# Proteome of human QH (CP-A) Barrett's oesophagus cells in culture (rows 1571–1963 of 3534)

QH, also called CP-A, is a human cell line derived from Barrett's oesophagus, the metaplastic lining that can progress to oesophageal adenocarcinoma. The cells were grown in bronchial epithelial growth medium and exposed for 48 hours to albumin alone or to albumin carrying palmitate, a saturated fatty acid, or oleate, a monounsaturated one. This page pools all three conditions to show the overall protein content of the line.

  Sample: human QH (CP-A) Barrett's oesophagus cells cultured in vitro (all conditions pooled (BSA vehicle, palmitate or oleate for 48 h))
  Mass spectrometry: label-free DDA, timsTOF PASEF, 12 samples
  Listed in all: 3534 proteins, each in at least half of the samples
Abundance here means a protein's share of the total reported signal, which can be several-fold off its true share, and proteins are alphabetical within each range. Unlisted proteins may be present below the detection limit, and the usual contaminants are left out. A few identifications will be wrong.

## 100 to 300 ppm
Gene	Description
AKR1C1	Aldo-keto reductase family 1 member C1
ARHGEF7	Rho guanine nucleotide exchange factor 7
ARMC9	LisH domain-containing protein ARMC9
BAG2	BAG family molecular chaperone regulator 2
CD70	CD70 antigen
CENPV	Centromere protein V
COG6	Conserved oligomeric Golgi complex subunit 6
COPS3	COP9 signalosome complex subunit 3
CPA4	Carboxypeptidase A4
CTPS1	CTP synthase 1
CWC15	Spliceosome-associated protein CWC15 homolog
CYFIP1	Cytoplasmic FMR1-interacting protein 1
DNM2	Dynamin-2
DPP9	Dipeptidyl peptidase 9
DTYMK	Thymidylate kinase
EIF5	Eukaryotic translation initiation factor 5
FABP5	Fatty acid-binding protein 5
FLAD1	FAD synthase
FUCA2	Plasma alpha-L-fucosidase
GCLC	Glutamate--cysteine ligase catalytic subunit
GDI1	Rab GDP dissociation inhibitor alpha
GGH	Gamma-glutamyl hydrolase
HPSE	Heparanase
HRAS	GTPase HRas
HSD17B11	Estradiol 17-beta-dehydrogenase 11
ILK	Scaffold protein ILK
LAMB1	Laminin subunit beta-1
LARP1	La-related protein 1
MCM7	DNA replication licensing factor MCM7
MRPS34	Small ribosomal subunit protein mS34
MTX1	Metaxin-1
NDUFA12	NADH dehydrogenase [ubiquinone] 1 alpha subcomplex subunit 12
NUDT21	Cleavage and polyadenylation specificity factor subunit 5
OGT	UDP-N-acetylglucosamine--peptide N-acetylglucosaminyltransferase 110 kDa subunit
PARVB	Beta-parvin
PDPR	Pyruvate dehydrogenase phosphatase regulatory subunit, mitochondrial
PEF1	Peflin
PEX14	Peroxisomal membrane protein PEX14
PFDN6	Prefoldin subunit 6
PMVK	Phosphomevalonate kinase
POLE3	DNA polymerase epsilon subunit 3
PPID	Peptidyl-prolyl cis-trans isomerase D
PPIL3	Peptidyl-prolyl cis-trans isomerase-like 3
PPP1R9B	Neurabin-2
PRKAG2	5'-AMP-activated protein kinase subunit gamma-2
PRRC2C	Protein PRRC2C
PSME4	Proteasome activator complex subunit 4
PYCR2	Pyrroline-5-carboxylate reductase 2
RALY	RNA-binding protein Raly
RBM17	Splicing factor 45
REEP5	Receptor expression-enhancing protein 5
SACM1L	Phosphatidylinositol-3-phosphatase SAC1
SARS1	Serine--tRNA ligase, cytoplasmic
SCAF11	Protein SCAF11
SENP3	Sentrin-specific protease 3
SH3GLB1	Endophilin-B1
SPR	Sepiapterin reductase
SPTLC1	Serine palmitoyltransferase 1
SRGAP1	SLIT-ROBO Rho GTPase-activating protein 1
SVIL	Supervillin
THNSL1	Threonine synthase-like 1
TOM1	Target of Myb1 membrane trafficking protein
TRIP10	Cdc42-interacting protein 4
TSFM	Elongation factor Ts, mitochondrial
TUBA1A/TUBA3D/TUBA3C/…	Tubulin alpha-1A chain
VAMP8	Vesicle-associated membrane protein 8

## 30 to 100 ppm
Gene	Description
ABCF3	ATP-binding cassette sub-family F member 3
ABI1	Abl interactor 1
ACSS2	Acetyl-coenzyme A synthetase, cytoplasmic
ACTL6A	Actin-like protein 6A
AHCYL2	Adenosylhomocysteinase 3
AKT2	RAC-beta serine/threonine-protein kinase
ALDH16A1	Aldehyde dehydrogenase family 16 member A1
ANKFY1	Rabankyrin-5
ANP32A	Acidic leucine-rich nuclear phosphoprotein 32 family member A
ANP32B	Acidic leucine-rich nuclear phosphoprotein 32 family member B
AP2A2	AP-2 complex subunit alpha-2
AP3B1	AP-3 complex subunit beta-1
APOOL	MICOS complex subunit MIC27
ARFGAP1	ADP-ribosylation factor GTPase-activating protein 1
ARFGAP3	ADP-ribosylation factor GTPase-activating protein 3
ASCC3	Activating signal cointegrator 1 complex subunit 3
ATAD3A	ATPase family AAA domain-containing protein 3A
ATP5MG	ATP synthase F(0) complex subunit g, mitochondrial
ATP6V1G1	V-type proton ATPase subunit G 1
BABAM2	BRISC and BRCA1-A complex member 2
BAIAP2L1	BAR/IMD domain-containing adapter protein 2-like 1
BCAP29	B-cell receptor-associated protein 29
BCKDHA	2-oxoisovalerate dehydrogenase subunit alpha, mitochondrial
BCKDHB	2-oxoisovalerate dehydrogenase subunit beta, mitochondrial
BCOR	BCL-6 corepressor
BCS1L	Mitochondrial chaperone BCS1
BID	BH3-interacting domain death agonist
BPNT2	Golgi-resident adenosine 3',5'-bisphosphate 3'-phosphatase
BRI3BP	BRI3-binding protein
BUD31	Protein BUD31 homolog
CBX5	Chromobox protein homolog 5
CCDC50	Coiled-coil domain-containing protein 50
CCDC6	Coiled-coil domain-containing protein 6
CD2AP	CD2-associated protein
CDC23	Cell division cycle protein 23 homolog
CDK5RAP3	CDK5 regulatory subunit-associated protein 3
CEACAM5/CEACAM3	Cell adhesion molecule CEACAM5
CES1	Liver carboxylesterase 1
CHMP5	Charged multivesicular body protein 5
CHORDC1	Cysteine and histidine-rich domain-containing protein 1
CHP1	Calcineurin B homologous protein 1
CMAS	N-acylneuraminate cytidylyltransferase
CNOT10	CCR4-NOT transcription complex subunit 10
CNPY4	Protein canopy homolog 4
COG7	Conserved oligomeric Golgi complex subunit 7
COL6A2	Collagen alpha-2(VI) chain
COX20	Cytochrome c oxidase assembly protein COX20, mitochondrial
CPSF4	Cleavage and polyadenylation specificity factor subunit 4
CPSF7	Cleavage and polyadenylation specificity factor subunit 7
CRAT	Carnitine O-acetyltransferase
CRIP2	Cysteine-rich protein 2
CRK	Adapter molecule crk
CSTF1	Cleavage stimulation factor subunit 1
CTBP2	C-terminal-binding protein 2
CTSA	Lysosomal protective protein
CTSL	Procathepsin L
CUL4A	Cullin-4A
CUL5	Cullin-5
CYB5R1	NADH-cytochrome b5 reductase 1
CYRIB	CYFIP-related Rac1 interactor B
DBT	Lipoamide acyltransferase component of branched-chain alpha-keto acid dehydrogenase complex, mitochondrial
DDAH1	N(G),N(G)-dimethylarginine dimethylaminohydrolase 1
DDRGK1	DDRGK domain-containing protein 1
DENR	Density-regulated protein
DHPS	Deoxyhypusine synthase
DHX30	ATP-dependent RNA helicase DHX30
DIAPH1	Protein diaphanous homolog 1
DNAJC13	DnaJ homolog subfamily C member 13
DOCK10	Dedicator of cytokinesis protein 10
DPP7	Dipeptidyl peptidase 2
DSP	Desmoplakin
ECI2	Enoyl-CoA delta isomerase 2
ECPAS	Proteasome adapter and scaffold protein ECM29
EEF1E1	Eukaryotic translation elongation factor 1 epsilon-1
EHHADH	Peroxisomal bifunctional enzyme
EIF2B2	Translation initiation factor eIF2B subunit beta
ELAC2	Zinc phosphodiesterase ELAC protein 2
EMC7	Endoplasmic reticulum membrane protein complex subunit 7
ERLEC1	Endoplasmic reticulum lectin 1
ERLIN1	Erlin-1
FAM114A2	Protein FAM114A2
FAM20C	Extracellular serine/threonine protein kinase FAM20C
FERMT2	Fermitin family homolog 2
FHOD1	FH1/FH2 domain-containing protein 1
FIS1	Mitochondrial fission 1 protein
FKBP14	Peptidyl-prolyl cis-trans isomerase FKBP14
FKBP15	FK506-binding protein 15
FMR1	Fragile X messenger ribonucleoprotein 1
FXR1	RNA-binding protein FXR1
FXR2	RNA-binding protein FXR2
GAK	Cyclin-G-associated kinase
GBF1	Golgi-specific brefeldin A-resistance guanine nucleotide exchange factor 1
GINS4	DNA replication complex GINS protein SLD5
GLYR1	Cytokine-like nuclear factor N-PAC
GM2A	Ganglioside GM2 activator
GNAI3	Guanine nucleotide-binding protein G(i) subunit alpha-3
GNPDA1	Glucosamine-6-phosphate deaminase 1
GOLGB1	Golgin subfamily B member 1
GOPC	Golgi-associated PDZ and coiled-coil motif-containing protein
GOSR1	Golgi SNAP receptor complex member 1
GSK3B	Glycogen synthase kinase-3 beta
GSTZ1	Maleylacetoacetate isomerase
GTF2F2	General transcription factor IIF subunit 2
GUK1	Guanylate kinase
H1-0	Histone H1.0
H1-10	Histone H1.10
HBS1L	HBS1-like protein
HCCS	Holocytochrome c-type synthase
HDAC1	Histone deacetylase 1
HEATR6	HEAT repeat-containing protein 6
HMBS	Porphobilinogen deaminase
HMGN1	Non-histone chromosomal protein HMG-14
HNRNPLL	Heterogeneous nuclear ribonucleoprotein L-like
HNRNPUL1	Heterogeneous nuclear ribonucleoprotein U-like protein 1
HNRNPUL2	Heterogeneous nuclear ribonucleoprotein U-like protein 2
HUWE1	E3 ubiquitin-protein ligase HUWE1
HYPK	Huntingtin-interacting protein K
IFI30	Gamma-interferon-inducible lysosomal thiol reductase
ILVBL	2-hydroxyacyl-CoA lyase 2
ITGB5	Integrin beta-5
JPT2	Jupiter microtubule associated homolog 2
KANK4	KN motif and ankyrin repeat domain-containing protein 4
LACTB	Serine beta-lactamase-like protein LACTB, mitochondrial
LAMP2	Lysosome-associated membrane glycoprotein 2
LAMTOR1	Ragulator complex protein LAMTOR1
LBR	Delta(14)-sterol reductase LBR
LGMN	Legumain
LIMCH1	LIM and calponin homology domains-containing protein 1
LPP	Lipoma-preferred partner
LUC7L3	Luc7-like protein 3
LYAR	Cell growth-regulating nucleolar protein
MAP3K20	Mitogen-activated protein kinase kinase kinase 20
MAT2B	Methionine adenosyltransferase 2 subunit beta
ME1	NADP-dependent malic enzyme
MFF	Mitochondrial fission factor
MIA3	Transport and Golgi organization protein 1 homolog
MIPEP	Mitochondrial intermediate peptidase
MIX23	Protein MIX23
MMS19	MMS19 nucleotide excision repair protein homolog
MOB1A/MOB1B	MOB kinase activator 1A
MPC2	Mitochondrial pyruvate carrier 2
MPI	Mannose-6-phosphate isomerase
MRPL1	Large ribosomal subunit protein uL1m
MRPL13	Large ribosomal subunit protein uL13m
MRPL16	Large ribosomal subunit protein uL16m
MRPL19	Large ribosomal subunit protein bL19m
MRPL22	Large ribosomal subunit protein uL22m
MRPL37	Large ribosomal subunit protein mL37
MRPL45	Large ribosomal subunit protein mL45
MRPL47	Large ribosomal subunit protein uL29m
MRPL48	Large ribosomal subunit protein mL48
MRPL53	Large ribosomal subunit protein mL53
MRPL57	Large ribosomal subunit protein mL63
MRPS22	Small ribosomal subunit protein mS22
MRPS30	Large ribosomal subunit protein mL65
MRPS33	Small ribosomal subunit protein mS33
MSH2	DNA mismatch repair protein Msh2
MT-CO3	Cytochrome c oxidase subunit 3
MT-ND4	NADH-ubiquinone oxidoreductase chain 4
MTA2	Metastasis-associated protein MTA2
MTDH	Protein LYRIC
MTOR	Serine/threonine-protein kinase mTOR
MTREX	Exosome RNA helicase MTR4
MYO1E	Unconventional myosin-Ie
NAA25	N-alpha-acetyltransferase 25, NatB auxiliary subunit
NCBP1	Nuclear cap-binding protein subunit 1
NDUFA10	NADH dehydrogenase [ubiquinone] 1 alpha subcomplex subunit 10, mitochondrial
NDUFA7	NADH dehydrogenase [ubiquinone] 1 alpha subcomplex subunit 7
NDUFA9	NADH dehydrogenase [ubiquinone] 1 alpha subcomplex subunit 9, mitochondrial
NDUFS8	NADH dehydrogenase [ubiquinone] iron-sulfur protein 8, mitochondrial
NEU1	Sialidase-1
NFKB1	Nuclear factor NF-kappa-B p105 subunit
NHERF1	Na(+)/H(+) exchange regulatory cofactor NHE-RF1
NIPSNAP2	Protein NipSnap homolog 2
NMD3	60S ribosomal export protein NMD3
NMI	N-myc-interactor
NOB1	RNA-binding protein NOB1
NOC2L	Nucleolar complex protein 2 homolog
NOC3L	Nucleolar complex protein 3 homolog
NOP2	28S rRNA (cytosine(4447)-C(5))-methyltransferase
NPM3	Nucleoplasmin-3
NSDHL	Sterol-4-alpha-carboxylate 3-dehydrogenase, decarboxylating
NTMT1	N-terminal Xaa-Pro-Lys N-methyltransferase 1
NUCKS1	Nuclear ubiquitous casein and cyclin-dependent kinase substrate 1
NUMB	Protein numb homolog
NUP133	Nuclear pore complex protein Nup133
NUP155	Nuclear pore complex protein Nup155
NUP214	Nuclear pore complex protein Nup214
NUP37	Nucleoporin Nup37
NUP43	Nucleoporin Nup43
NUP62	Nuclear pore glycoprotein p62
NUP98	Nuclear pore complex protein Nup98-Nup96
PAFAH1B3	Platelet-activating factor acetylhydrolase IB subunit alpha1
PAPSS2	Bifunctional 3'-phosphoadenosine 5'-phosphosulfate synthase 2
PCDH1	Protocadherin-1
PDHX	Pyruvate dehydrogenase protein X component, mitochondrial
PEX19	Peroxisomal biogenesis factor 19
PEX3	Peroxisomal biogenesis factor 3
PFDN2	Prefoldin subunit 2
PGRMC1	Membrane-associated progesterone receptor component 1
PHGDH	D-3-phosphoglycerate dehydrogenase
PLBD2	Putative phospholipase B-like 2
PMM2	Phosphomannomutase 2
PNPT1	Polyribonucleotide nucleotidyltransferase 1, mitochondrial
POLR2B	DNA-directed RNA polymerase II subunit RPB2
POLR2E	DNA-directed RNA polymerases I, II, and III subunit RPABC1
POLR2H	DNA-directed RNA polymerases I, II, and III subunit RPABC3
PPM1G	Protein phosphatase 1G
PPP1R12A	Protein phosphatase 1 regulatory subunit 12A
PPP4R3A	Serine/threonine-protein phosphatase 4 regulatory subunit 3A
PPP6C	Serine/threonine-protein phosphatase 6 catalytic subunit
PRKAA1	5'-AMP-activated protein kinase catalytic subunit alpha-1
PRPF40A	Pre-mRNA-processing factor 40 homolog A
PRPS1	Ribose-phosphate pyrophosphokinase 1
PSIP1	PC4 and SFRS1-interacting protein
PSMA4	Proteasome subunit alpha type-4
PSMB4	Proteasome subunit beta type-4
PTGFRN	Prostaglandin F2 receptor negative regulator
PTK7	Inactive tyrosine-protein kinase 7
PTP4A2/PTP4A1	Protein tyrosine phosphatase type IVA 2
PTPN12	Tyrosine-protein phosphatase non-receptor type 12
PTRHD1	Putative peptidyl-tRNA hydrolase PTRHD1
PUM3	Pumilio homolog 3
PVR	Poliovirus receptor
QNG1	Queuosine 5'-phosphate N-glycosylase/hydrolase
RAB3GAP1	Rab3 GTPase-activating protein catalytic subunit
RABEP2	Rab GTPase-binding effector protein 2
RAE1	mRNA export factor RAE1
RAP1A	Ras-related protein Rap-1A
RBM10	RNA-binding protein 10
RBM25	RNA-binding protein 25
RBM4/RBM4B	RNA-binding protein 4
RCN2	Reticulocalbin-2
RELCH	RAB11-binding protein RELCH
RETSAT	All-trans-retinol 13,14-reductase
RHOT2	Mitochondrial Rho GTPase 2
RIPK1	Receptor-interacting serine/threonine-protein kinase 1
RNASET2	Ribonuclease T2
RPA2	Replication protein A 32 kDa subunit
RPL22L1	Ribosomal protein eL22-like
RPL24	Large ribosomal subunit protein eL24
RPL27A	Large ribosomal subunit protein uL15
RPL29	Large ribosomal subunit protein eL29
RPL31	Large ribosomal subunit protein eL31
RPL7L1	Ribosomal protein uL30-like
RRP12	RRP12-like protein
RRP8	Ribosomal RNA-processing protein 8
RTCA	RNA 3'-terminal phosphate cyclase
SAE1	SUMO-activating enzyme subunit 1
SCAMP1	Secretory carrier-associated membrane protein 1
SCFD1	Sec1 family domain-containing protein 1
SCRN2	Secernin-2
SDCBP	Syntenin-1
SEC24B	Protein transport protein Sec24B
SEC63	Translocation protein SEC63 homolog
SEL1L	Protein sel-1 homolog 1
SERF2	Small EDRK-rich factor 2
SF3B5	Splicing factor 3B subunit 5
SKIC8	Superkiller complex protein 8
SLC39A7	Zinc transporter SLC39A7
SLC4A7	Sodium bicarbonate cotransporter 3
SLK	STE20-like serine/threonine-protein kinase
SMAD4	Mothers against decapentaplegic homolog 4
SMARCA5	SWI/SNF-related matrix-associated actin-dependent regulator of chromatin subfamily A member 5
SMC1A	Structural maintenance of chromosomes protein 1A
SNRPA	U1 small nuclear ribonucleoprotein A
SNRPB2	U2 small nuclear ribonucleoprotein B''
SORD	Sorbitol dehydrogenase
SRGAP2/SRGAP2B/SRGAP2C	SLIT-ROBO Rho GTPase-activating protein 2
SRP19	Signal recognition particle 19 kDa protein
SRP72	Signal recognition particle subunit SRP72
SRPRB	Signal recognition particle receptor subunit beta
SRSF6	Serine/arginine-rich splicing factor 6
SSRP1	FACT complex subunit SSRP1
STAT3	Signal transducer and activator of transcription 3
STAU1	Double-stranded RNA-binding protein Staufen homolog 1
STK26	Serine/threonine-protein kinase 26
STON2	Stonin-2
SUB1	Activated RNA polymerase II transcriptional coactivator p15
SURF4	Surfeit locus protein 4
SYNPO	Synaptopodin
SYPL1	Synaptophysin-like protein 1
TAPBP	Tapasin
TBL2	Transducin beta-like protein 2
TFB2M	Dimethyladenosine transferase 2, mitochondrial
TGFBI	Transforming growth factor-beta-induced protein ig-h3
THOC2	THO complex subunit 2
TIAL1	Nucleolysin TIAR
TIMM44	Mitochondrial import inner membrane translocase subunit TIM44
TIPRL	TIP41-like protein
TMEM165	Putative divalent cation/proton antiporter TMEM165
TNS4	Tensin-4
TOMM34	Mitochondrial import receptor subunit TOM34
TOR1AIP1	Torsin-1A-interacting protein 1
TRIP12	E3 ubiquitin-protein ligase TRIP12
TRMT112	Multifunctional methyltransferase subunit TRM112-like protein
TTC1	Tetratricopeptide repeat protein 1
TUBA4A	Tubulin alpha-4A chain
TUBG1/TUBG2	Tubulin gamma-1 chain
U2SURP	U2 snRNP-associated SURP motif-containing protein
UBA3	NEDD8-activating enzyme E1 catalytic subunit
UBA5	Ubiquitin-like modifier-activating enzyme 5
UBE2I	SUMO-conjugating enzyme UBC9
UBE2K	Ubiquitin-conjugating enzyme E2 K
UBE2L6	Ubiquitin/ISG15-conjugating enzyme E2 L6
UBE2Z	Ubiquitin-conjugating enzyme E2 Z
UBE3C	Ubiquitin-protein ligase E3C
UBQLN1	Ubiquilin-1
UCHL5	Ubiquitin carboxyl-terminal hydrolase isozyme L5
UFD1	Ubiquitin recognition factor in ER-associated degradation protein 1
UPP1	Uridine phosphorylase 1
USP22/USP27X	Ubiquitin carboxyl-terminal hydrolase 22
USP7	Ubiquitin carboxyl-terminal hydrolase 7
USP9X	Ubiquitin carboxyl-terminal hydrolase 9X
UTP14A	U3 small nucleolar RNA-associated protein 14 homolog A
VCPIP1	Deubiquitinating protein VCPIP1
VMP1	Vacuole membrane protein 1
VPS29	Vacuolar protein sorting-associated protein 29
VPS35L	VPS35 endosomal protein-sorting factor-like
WASHC2A/WASHC2C	WASH complex subunit 2A
WDR82	WD repeat-containing protein 82
XPNPEP1	Xaa-Pro aminopeptidase 1
XPO7	Exportin-7
ZC3H18	Zinc finger CCCH domain-containing protein 18
ZFR	Zinc finger RNA-binding protein
ZGPAT	Zinc finger CCCH-type with G patch domain-containing protein
ZZEF1	Zinc finger ZZ-type and EF-hand domain-containing protein 1